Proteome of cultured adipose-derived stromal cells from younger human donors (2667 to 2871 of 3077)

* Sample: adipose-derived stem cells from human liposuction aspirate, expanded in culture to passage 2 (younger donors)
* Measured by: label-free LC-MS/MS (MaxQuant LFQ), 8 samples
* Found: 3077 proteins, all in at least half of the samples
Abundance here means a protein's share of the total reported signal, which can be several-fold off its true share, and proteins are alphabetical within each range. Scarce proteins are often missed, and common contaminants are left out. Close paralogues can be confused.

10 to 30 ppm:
L-aminoadipate-semialdehyde dehydrogenase-phosphopantetheinyl transferase (AASDHPPT); ATP-binding cassette sub-family F member 3 (ABCF3); Acetyl-CoA carboxylase 1 (ACACA); Aggrecan core protein (ACAN); Lysosomal acid phosphatase (ACP2); Adenosine deaminase (ADA); ATPase family gene 2 protein homolog A (AFG2A); Glycogen debranching enzyme (AGL); Protein argonaute-1 (AGO1); Type-1 angiotensin II receptor-associated protein (AGTRAP); Aldo-keto reductase family 1 member C3 (AKR1C3); RAC-beta serine/threonine-protein kinase (AKT2); AMP deaminase 2 (AMPD2); Anthrax toxin receptor 1 (ANTXR1); Rho GDP-dissociation inhibitor 2 (ARHGDIB); cAMP-regulated phosphoprotein 19 (ARPP19); Arylsulfatase A (ARSA); Argininosuccinate lyase (ASL); Endoplasmic reticulum transmembrane helix translocase (ATP13A1); Ataxin-2 (ATXN2); Galactosylgalactosylxylosylprotein 3-beta-glucuronosyltransferase 3 (B3GAT3); BAG family molecular chaperone regulator 5 (BAG5); Breast cancer anti-estrogen resistance protein 1 (BCAR1).
Bcl-2-like protein 13 (BCL2L13); BMP-2-inducible protein kinase (BMP2K); Lys-63-specific deubiquitinase BRCC36 (BRCC3); BRO1 domain-containing protein BROX (BROX); BSD domain-containing protein 1 (BSDC1); Protein C10 (C12orf57); Calcium-binding and coiled-coil domain-containing protein 2 (CALCOCO2); Cystathionine beta-synthase (CBS); Coiled-coil domain-containing protein 50 (CCDC50); Coiled-coil domain-containing protein 80 (CCDC80); Coiled-coil domain-containing protein 86 (CCDC86); Translation initiation factor eIF2 assembly protein (CDC123); Parafibromin (CDC73); Cyclin-dependent kinase 5 (CDK5); Liver carboxylesterase 1 (CES1); Chitinase domain-containing protein 1 (CHID1); Charged multivesicular body protein 1a (CHMP1A); Chondroitin sulfate synthase 3 (CHSY3); Cytochrome c oxidase assembly factor 6 homolog (COA6); Conserved oligomeric Golgi complex subunit 7 (COG7); COMM domain-containing protein 2 (COMMD2); Coatomer subunit zeta-2 (COPZ2); Cytochrome c oxidase assembly protein COX20, mitochondrial (COX20).
Copine-2 (CPNE2); Cleavage and polyadenylation specificity factor subunit 1 (CPSF1); Cleavage and polyadenylation specificity factor subunit 3 (CPSF3); Cleavage and polyadenylation specificity factor subunit 4 (CPSF4); CYFIP-related Rac1 interactor B (CYRIB); m7GpppX diphosphatase (DCPS); DCN1-like protein 1 (DCUN1D1); L-xylulose reductase (DCXR); ATP-dependent DNA/RNA helicase DHX36 (DHX36); ATP-dependent RNA helicase DHX8 (DHX8); Dynein axonemal assembly factor 5 (DNAAF5); DnaJ homolog subfamily B member 12 (DNAJB12); Dynamin-binding protein (DNMBP); Dipeptidyl peptidase 9 (DPP9); Developmentally-regulated GTP-binding protein 2 (DRG2); Elongation factor-like GTPase 1 (EFL1); Zinc phosphodiesterase ELAC protein 2 (ELAC2); Endoplasmic reticulum membrane protein complex subunit 7 (EMC7); EMILIN-1 (EMILIN1); Exocyst complex component 5 (EXOC5); Ketosamine-3-kinase (FN3KRP); Fos-related antigen 2 (FOSL2); Forkhead box protein K1 (FOXK1).
Protein FRG1 (FRG1); FERM domain-containing protein 6 (FRMD6); Alpha-ketoglutarate-dependent dioxygenase FTO (FTO); GTPase-activating protein and VPS9 domain-containing protein 1 (GAPVD1); Gem-associated protein 4 (GEMIN4); Gamma-glutamylcyclotransferase (GGCT); Glioma pathogenesis-related protein 1 (GLIPR1); Dihydroxyacetone phosphate acyltransferase (GNPAT); Protein GOLM2 (GOLM2); EKC/KEOPS complex subunit GON7 (GON7); Gasdermin-E (GSDME); General transcription factor 3C polypeptide 4 (GTF3C4); Intracellular hyaluronan-binding protein 4 (HABP4); Heat shock 70 kDa protein 14 (HSPA14); Protein HTATIP2 (HTATIP2); Serine protease HTRA1 (HTRA1); Intraflagellar transport protein 27 homolog (IFT27); Immunoglobulin-binding protein 1 (IGBP1); Inositol polyphosphate-5-phosphatase A (INPP5A); Integrin alpha-4 (ITGA4); Protein IWS1 homolog (IWS1); KRR1 small subunit processome component homolog (KRR1); DNA ligase 3 (LIG3).
DISP complex protein LRCH3 (LRCH3); Protein LZIC (LZIC); Mannosyl-oligosaccharide 1,2-alpha-mannosidase IA (MAN1A1); Microtubule-associated protein RP/EB family member 3 (MAPRE3); Mini-chromosome maintenance complex-binding protein (MCMBP); Alpha-1,6-mannosyl-glycoprotein 2-beta-N-acetylglucosaminyltransferase (MGAT2); Methylated-DNA--protein-cysteine methyltransferase (MGMT); Methylmalonyl-CoA mutase, mitochondrial (MMUT); Protein MON2 homolog (MON2); Small ribosomal subunit protein uS14m (MRPS14); Small ribosomal subunit protein mS40 (MRPS18B); Large ribosomal subunit protein mL65 (MRPS30); Small ribosomal subunit protein bS6m (MRPS6); Myosin-11 (MYH11); Myopalladin (MYPN); Kinetochore protein NDC80 homolog (NDC80); NADH dehydrogenase [ubiquinone] 1 alpha subcomplex subunit 7 (NDUFA7); NADH dehydrogenase [ubiquinone] 1 beta subcomplex subunit 4 (NDUFB4); Nuclear factor NF-kappa-B p105 subunit (NFKB1); Cysteine desulfurase (NFS1); Nicotinamide/nicotinic acid mononucleotide adenylyltransferase 1 (NMNAT1); Nucleolar complex protein 3 homolog (NOC3L); Nucleolar complex protein 4 homolog (NOC4L).
Neurogenic locus notch homolog protein 3 (NOTCH3); Glucocorticoid receptor (NR3C1); Cancer-related nucleoside-triphosphatase (NTPCR); NudC domain-containing protein 2 (NUDCD2); Oxidized purine nucleoside triphosphate hydrolase (NUDT1); Overexpressed in colon carcinoma 1 protein (OCC1); Oxysterol-binding protein-related protein 8 (OSBPL8); Deubiquitinase OTUD6B (OTUD6B); p21-activated protein kinase-interacting protein 1 (PAK1IP1); PCI domain-containing protein 2 (PCID2); Pyruvate dehydrogenase protein X component, mitochondrial (PDHX); Peroxisomal biogenesis factor 19 (PEX19); Phosphatidylinositol 4-kinase type 2-alpha (PI4K2A); GPI-anchor transamidase component PIGS (PIGS); Pleckstrin homology domain-containing family O member 2 (PLEKHO2); Patatin-like phospholipase domain-containing protein 6 (PNPLA6); DNA-directed RNA polymerase II subunit RPB4 (POLR2D); Serine/threonine-protein phosphatase 6 regulatory subunit 1 (PPP6R1); U4/U6 small nuclear ribonucleoprotein Prp3 (PRPF3); Proteasome assembly chaperone 2 (PSMG2); Small ribosomal subunit protein mS39 (PTCD3); Protein tyrosine phosphatase type IVA 2 (PTP4A2); Uncharacterized protein FLJ45252 (Q6ZSR9).
Rab-like protein 3 (RABL3); Ras GTPase-activating protein 1 (RASA1); Ribonucleoprotein PTB-binding 1 (RAVER1); RNA-binding protein 12 (RBM12); RanBP2-like and GRIP domain-containing protein 3 (RGPD3/RGPD4); 2-iminobutanoate/2-iminopropanoate deaminase (RIDA); Rho family-interacting cell polarization regulator 1 (RIPOR1); Rho-associated protein kinase 1 (ROCK1); Ribonuclease P protein subunit p40 (RPP40); Ribosomal RNA processing protein 1 homolog B (RRP1B); Ribosomal RNA-processing protein 7 homolog A (RRP7A); Retrotransposon Gag-like protein 8C (RTL8C/RTL8B/RTL8A); Protein Smaug homolog 2 (SAMD4B); Saccharopine dehydrogenase-like oxidoreductase (SCCPDH); Stromal cell-derived factor 2 (SDF2); Succinate dehydrogenase cytochrome b560 subunit, mitochondrial (SDHC); SHC-transforming protein 1 (SHC1); Nucleotide exchange factor SIL1 (SIL1); Monocarboxylate transporter 1 (SLC16A1); Solute carrier family 35 member E1 (SLC35E1); Mothers against decapentaplegic homolog 4 (SMAD4); Sorting nexin-27 (SNX27); Kinetochore protein Spc24 (SPC24).
Cohesin subunit SA-2 (STAG2); Starch-binding domain-containing protein 1 (STBD1); Stimulator of interferon genes protein (STING1); Serine/threonine-protein kinase 10 (STK10); Serine/threonine-protein kinase 3 (STK3); STE20/SPS1-related proline-alanine-rich protein kinase (STK39); Serine/threonine-protein kinase 4 (STK4); Syntaxin-10 (STX10); Syntaxin-16 (STX16); Syntaxin-5 (STX5); Syncoilin (SYNC); TBC1 domain family member 5 (TBC1D5); Serine/threonine-protein kinase TBK1 (TBK1); Treacle protein (TCOF1); Testis-expressed protein 10 (TEX10); THO complex subunit 2 (THOC2); THO complex subunit 5 (THOC5); Transmembrane protein 181 (TMEM181); Cell cycle control protein 50A (TMEM30A); Thioredoxin-related transmembrane protein 2 (TMX2); Transportin-2 (TNPO2); Mitochondrial import receptor subunit TOM5 homolog (TOMM5); DNA topoisomerase 2-beta (TOP2B).
Thiopurine S-methyltransferase (TPMT); Trafficking protein particle complex subunit 4 (TRAPPC4); Thioredoxin-like protein 4A (TXNL4A); Ubiquitin-conjugating enzyme E2 C (UBE2C); Ubiquitin-conjugating enzyme E2 G1 (UBE2G1); Ubiquitin-conjugating enzyme E2 H (UBE2H); Ubiquitin-protein ligase E3C (UBE3C); Ubiquitin carboxyl-terminal hydrolase 47 (USP47); Something about silencing protein 10 (UTP3); Vesicle-associated membrane protein-associated protein B/C (VAPB); Vacuolar protein sorting-associated protein 11 homolog (VPS11); Intermembrane lipid transfer protein VPS13C (VPS13C); Vacuolar protein sorting-associated protein 26C (VPS26C); Vacuolar protein sorting-associated protein 41 homolog (VPS41); WASH complex subunit 3 (WASHC3); WD repeat-containing protein 26 (WDR26); WD repeat-containing protein 82 (WDR82); Protein wntless homolog (WLS); Tyrosine--tRNA ligase, mitochondrial (YARS2); Zinc finger CCCH domain-containing protein 18 (ZC3H18); Cytoplasmic 60S subunit biogenesis factor ZNF622 (ZNF622).